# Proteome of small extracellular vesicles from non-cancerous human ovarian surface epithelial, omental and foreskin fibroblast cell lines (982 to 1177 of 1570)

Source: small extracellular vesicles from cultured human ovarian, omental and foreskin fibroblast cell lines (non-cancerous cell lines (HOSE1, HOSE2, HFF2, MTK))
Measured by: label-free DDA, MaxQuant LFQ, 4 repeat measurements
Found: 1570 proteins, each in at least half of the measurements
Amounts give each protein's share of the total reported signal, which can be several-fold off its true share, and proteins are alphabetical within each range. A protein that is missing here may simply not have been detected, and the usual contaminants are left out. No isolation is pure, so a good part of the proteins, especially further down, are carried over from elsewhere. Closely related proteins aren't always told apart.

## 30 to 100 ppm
symbol	name	usual_location
ABCE1	ATP-binding cassette sub-family E member 1	cytoplasm and mitochondrion
ABI2	Abl interactor 2	cytoplasm and nucleus
ACAT2	Acetyl-CoA acetyltransferase, cytosolic	cytoplasm and cytosol
ACP2	Lysosomal acid phosphatase	lysosome
ADGRA2	Adhesion G protein-coupled receptor A2	cell membrane and cell projection
ADK	Adenosine kinase	nucleus and cytoplasm
ADSL	Adenylosuccinate lyase	
AGTRAP	Type-1 angiotensin II receptor-associated protein	endoplasmic reticulum and Golgi
AK1	Adenylate kinase isoenzyme 1	cytoplasm
AKR1C1	Aldo-keto reductase family 1 member C1	cytoplasm and cytosol
AP1B1	AP-1 complex subunit beta-1	Golgi and cytoplasmic vesicle
APRT	Adenine phosphoribosyltransferase	cytoplasm
ARHGAP1	Rho GTPase-activating protein 1	cytoplasm
ARHGEF7	Rho guanine nucleotide exchange factor 7	cell junction and focal adhesion
ASNS	Asparagine synthetase [glutamine-hydrolyzing]	
AXL	Tyrosine-protein kinase receptor UFO	cell membrane
B4GALT1	Beta-1,4-galactosyltransferase 1	Golgi and cell membrane
BAG5	BAG family molecular chaperone regulator 5	
BID	BH3-interacting domain death agonist	cytoplasm and mitochondrion
BLMH	Bleomycin hydrolase	cytoplasm and cytoplasmic granule
CAP2	Adenylyl cyclase-associated protein 2	cell membrane
CCND1	G1/S-specific cyclin-D1	nucleus and cytoplasm
CNN3	Calponin-3	
COL3A1	Collagen alpha-1(III) chain	secreted and extracellular space
COPB1	Coatomer subunit beta	cytoplasm and Golgi
COPB2	Coatomer subunit beta'	cytoplasm and cytosol
COPE	Coatomer subunit epsilon	cytoplasm and Golgi
COPS3	COP9 signalosome complex subunit 3	cytoplasm and nucleus
COPS4	COP9 signalosome complex subunit 4	cytoplasm and nucleus
CSNK1G1	Casein kinase I isoform gamma-1	cytoplasm
CSTB	Cystatin-B	cytoplasm and nucleus
CTSD	Cathepsin D	lysosome and melanosome
CUL4B	Cullin-4B	cytoplasm and nucleus
DBNL	Drebrin-like protein	cytoplasm and cytoskeleton
DCBLD1	Discoidin, CUB and LCCL domain-containing protein 1	membrane
DCHS1	Protocadherin-16	cell membrane
DDX39B	Spliceosome RNA helicase DDX39B	nucleus and cytoplasm
DDX3X/DDX3Y	ATP-dependent RNA helicase DDX3X	cell membrane and nucleus
DENR	Density-regulated protein	cytoplasm
DIP2C	Disco-interacting protein 2 homolog C	
DPP3	Dipeptidyl peptidase 3	cytoplasm and cytosol
DYNC1H1	Cytoplasmic dynein 1 heavy chain 1	cytoplasm and cytoskeleton
DYNLL2	Dynein light chain 2, cytoplasmic	cytoplasm and cytoskeleton
EEF1B2	Elongation factor 1-beta	
EEF1D	Elongation factor 1-delta	nucleus
EFEMP2	EGF-containing fibulin-like extracellular matrix protein 2	secreted and extracellular space
EIF1/EIF1B	Eukaryotic translation initiation factor 1	cytoplasm
EIF2S1	Eukaryotic translation initiation factor 2 subunit 1	cytoplasm and stress granule
ENO2	Gamma-enolase	cytoplasm and cell membrane
FAM3C	Protein FAM3C	secreted and cytoplasmic vesicle
FLOT2	Flotillin-2	cell membrane and membrane
FSTL1	Follistatin-related protein 1	secreted
FZD1	Frizzled-1	cell membrane
GALNT2	Polypeptide N-acetylgalactosaminyltransferase 2	Golgi and secreted
GART	Trifunctional purine biosynthetic protein adenosine-3	
GIPC2	PDZ domain-containing protein GIPC2	cytoplasm
GLOD4	Glyoxalase domain-containing protein 4	mitochondrion
GLRX	Glutaredoxin-1	cytoplasm
GNPDA1	Glucosamine-6-phosphate deaminase 1	cytoplasm
GSTM1/GSTM4	Glutathione S-transferase Mu 1	cytoplasm
HNRNPA2B1	Heterogeneous nuclear ribonucleoproteins A2/B1	nucleus and nucleoplasm
HNRNPC	Heterogeneous nuclear ribonucleoproteins C1/C2	nucleus
HNRNPH1	Heterogeneous nuclear ribonucleoprotein H	nucleus and nucleoplasm
HNRNPU	Heterogeneous nuclear ribonucleoprotein U	nucleus and chromosome
IL1B	Interleukin-1 beta	cytoplasm and cytosol
IL6	Interleukin-6	secreted
INHBA	Inhibin beta A chain	secreted
IPO7	Importin-7	cytoplasm and nucleus
ISG15	Ubiquitin-like protein ISG15	cytoplasm and secreted
LAMTOR5	Ragulator complex protein LAMTOR5	lysosome and cytoplasm
LAP3	Cytosol aminopeptidase	cytoplasm
LCP1	Plastin-2	cytoplasm and cytoskeleton
LDLR	Low-density lipoprotein receptor	cell membrane and membrane
LIMS3/LIMS4	LIM and senescent cell antigen-like-containing domain protein 3	cytoplasm
LMNA	Prelamin-A/C	nucleus and nucleoplasm
LTA4H	Leukotriene A-4 hydrolase	cytoplasm
LYPLA1	Acyl-protein thioesterase 1	cytoplasm and cell membrane
MAP1LC3B2/MAP1LC3B/MAP1LC3A	Microtubule-associated protein 1 light chain 3 beta 2	cytoplasmic vesicle and autophagosome membrane
MMP1	Interstitial collagenase	secreted and extracellular space
MTAP	S-methyl-5'-thioadenosine phosphorylase	cytoplasm and nucleus
MTPN	Myotrophin	cytoplasm and nucleus
MVB12B	Multivesicular body subunit 12B	endosome and late endosome membrane
NACA	Nascent polypeptide-associated complex subunit alpha, muscle-specific form	cytoplasm and nucleus
NANS	N-acetylneuraminate-9-phosphate synthase	
NCL	Nucleolin	nucleus and nucleolus
NF2	Merlin	cell projection and filopodium membrane
NONO	Non-POU domain-containing octamer-binding protein	nucleus and nucleolus
NPC1	NPC intracellular cholesterol transporter 1	late endosome membrane and lysosome
NSF	Vesicle-fusing ATPase	cytoplasm
NUMBL	Numb-like protein	cytoplasm
OSBP	Oxysterol-binding protein 1	cytoplasm and cytosol
OSMR	Oncostatin-M-specific receptor subunit beta	membrane
PA2G4	Proliferation-associated protein 2G4	cytoplasm and nucleus
PAK1	Serine/threonine-protein kinase PAK 1	cytoplasm and cell junction
PCDHGB5	Protocadherin gamma-B5	cell membrane
PCMT1	Protein-L-isoaspartate(D-aspartate) O-methyltransferase	cytoplasm and cytosol
PDLIM7	PDZ and LIM domain protein 7	cytoplasm and cytoskeleton
PDXK	Pyridoxal kinase	cytoplasm and cytosol
PEA15	Astrocytic phosphoprotein PEA-15	cytoplasm
PHLDA1	Pleckstrin homology-like domain family A member 1	cytoplasm and cytoplasmic vesicle
PHLDA2	Pleckstrin homology-like domain family A member 2	cytoplasm and membrane
PLEKHO1	Pleckstrin homology domain-containing family O member 1	cell membrane and nucleus
PLPP1	Phospholipid phosphatase 1	cell membrane and apical cell membrane
PLSCR4	Phospholipid scramblase 4	cell membrane and nucleus
PLXNB1	Plexin-B1	cell membrane and secreted
POSTN	Periostin	Golgi and secreted
PPP2R2A	Serine/threonine-protein phosphatase 2A 55 kDa regulatory subunit B alpha isoform	
PRKAA1	5'-AMP-activated protein kinase catalytic subunit alpha-1	cytoplasm and nucleus
PRKAG1	5'-AMP-activated protein kinase subunit gamma-1	
PSD3	PH and SEC7 domain-containing protein 3	cell membrane and cell projection
PSMB10	Proteasome subunit beta type-10	cytoplasm and nucleus
PSMB5	Proteasome subunit beta type-5	cytoplasm and nucleus
PSMB7	Proteasome subunit beta type-7	cytoplasm and nucleus
PSMC1	26S proteasome regulatory subunit 4	cytoplasm and nucleus
PSMC4	26S proteasome regulatory subunit 6B	cytoplasm and nucleus
PSMC5	26S proteasome regulatory subunit 8	cytoplasm and nucleus
PSMC6	26S proteasome regulatory subunit 10B	cytoplasm and nucleus
PSMD11	26S proteasome non-ATPase regulatory subunit 11	nucleus and cytoplasm
PSMD12	26S proteasome non-ATPase regulatory subunit 12	
PSMD14	26S proteasome non-ATPase regulatory subunit 14	
PSMD3	26S proteasome non-ATPase regulatory subunit 3	
PSMD6	26S proteasome non-ATPase regulatory subunit 6	
PSMD7	26S proteasome non-ATPase regulatory subunit 7	
PSMD8	26S proteasome non-ATPase regulatory subunit 8	
PTGR1	Prostaglandin reductase 1	cytoplasm
PTP4A1	Protein tyrosine phosphatase type IVA 1	cell membrane and early endosome
PTPRJ	Receptor-type tyrosine-protein phosphatase eta	cell membrane and cell projection
PTX3	Pentraxin-related protein PTX3	secreted
PYGB	Glycogen phosphorylase, brain form	
QDPR	Dihydropteridine reductase	
RAB18	Ras-related protein Rab-18	endoplasmic reticulum and Golgi
RAI14	Ankycorbin	cytoplasm and cytoskeleton
RAP1GDS1	Rap1 GTPase-GDP dissociation stimulator 1	cytoplasm and cytosol
RARRES2	Retinoic acid receptor responder protein 2	secreted
RNPEP	Aminopeptidase B	secreted
RPL13	Large ribosomal subunit protein eL13	cytoplasm
RPL17	Large ribosomal subunit protein uL22	cytoplasm
RPL19	Large ribosomal subunit protein eL19	cytoplasm
RPL22	Large ribosomal subunit protein eL22	cytoplasm
RPL34	Large ribosomal subunit protein eL34	cytoplasm and cytosol
RPL6	Large ribosomal subunit protein eL6	cytoplasm and cytosol
RPL8	Large ribosomal subunit protein uL2	cytoplasm
RPL9	Large ribosomal subunit protein uL6	cytoplasm
RPS14	Small ribosomal subunit protein uS11	cytoplasm and nucleus
RPS17	Small ribosomal subunit protein eS17	cytoplasm and nucleus
RPS23	Small ribosomal subunit protein uS12	cytoplasm and cytosol
RSPRY1	RING finger and SPRY domain-containing protein 1	secreted
RTN3	Reticulon-3	endoplasmic reticulum and Golgi
RUVBL1	RuvB-like 1	nucleus and nucleoplasm
SCAMP4	Secretory carrier-associated membrane protein 4	membrane
SEC22B	Vesicle-trafficking protein SEC22b	endoplasmic reticulum and Golgi
SFPQ	Splicing factor, proline- and glutamine-rich	nucleus and cytoplasm
SLC12A4	Solute carrier family 12 member 4	cell membrane
SLC19A1	Reduced folate transporter	cell membrane and apical cell membrane
SLC4A4	Electrogenic sodium bicarbonate cotransporter 1	basolateral cell membrane and cell membrane
SMURF2	E3 ubiquitin-protein ligase SMURF2	nucleus and cytoplasm
SNRPD1	Small nuclear ribonucleoprotein Sm D1	cytoplasm and cytosol
SNRPD3	Small nuclear ribonucleoprotein Sm D3	cytoplasm and cytosol
SNRPE	Small nuclear ribonucleoprotein E	cytoplasm and cytosol
SNX12	Sorting nexin-12	membrane
SPNS1	Protein spinster homolog 1	lysosome and mitochondrion
SQSTM1	Sequestosome-1	cytoplasmic vesicle and autophagosome
SRP14	Signal recognition particle 14 kDa protein	cytoplasm
SRSF1	Serine/arginine-rich splicing factor 1	cytoplasm and nucleus
STC2	Stanniocalcin-2	secreted
STEAP2	Metalloreductase STEAP2	endosome membrane and cell membrane
STMN1	Stathmin	cytoplasm and cytoskeleton
STRAP	Serine-threonine kinase receptor-associated protein	cytoplasm and nucleus
STX3	Syntaxin-3	apical cell membrane and nucleus
TCIRG1	V-type proton ATPase 116 kDa subunit a 3	membrane
TEK	Angiopoietin-1 receptor	cell membrane and cell junction
TENM2	Teneurin-2	cell membrane and presynaptic cell membrane
TENM3	Teneurin-3	cell membrane and cell projection
TFPI	Tissue factor pathway inhibitor	secreted and microsome membrane
THBS2	Thrombospondin-2	
TJP1	Tight junction protein 1	cell membrane and cell junction
TMED10	Transmembrane emp24 domain-containing protein 10	endoplasmic reticulum and Golgi
TMEM119	Transmembrane protein 119	cell membrane and cytoplasm
TMEM132A	Transmembrane protein 132A	Golgi and endoplasmic reticulum
TMEM154	Transmembrane protein 154	membrane
TNS3	Tensin-3	cell junction and focal adhesion
TP53I3	Quinone oxidoreductase PIG3	
TRIP10	Cdc42-interacting protein 4	cytoplasm and cytoskeleton
TRIP6	Thyroid receptor-interacting protein 6	cytoplasm and cytoskeleton
TSN	Translin	cytoplasm and nucleus
TTC7A	Tetratricopeptide repeat protein 7A	cytoplasm and cell membrane
TTC7B	Tetratricopeptide repeat protein 7B	cytoplasm and cytosol
TXNIP	Thioredoxin-interacting protein	cytoplasm and nucleus
UCHL3	Ubiquitin carboxyl-terminal hydrolase isozyme L3	cytoplasm
UROD	Uroporphyrinogen decarboxylase	cytoplasm and cytosol
USO1	General vesicular transport factor p115	cytoplasm and cytosol
VBP1	Prefoldin subunit 3	cytoplasm and nucleus
WDR48	WD repeat-containing protein 48	nucleus and cytoplasm
XRCC5	X-ray repair cross-complementing protein 5	nucleus and nucleolus
XRCC6	X-ray repair cross-complementing protein 6	nucleus and chromosome
YBX1	Y-box-binding protein 1	cytoplasm and nucleus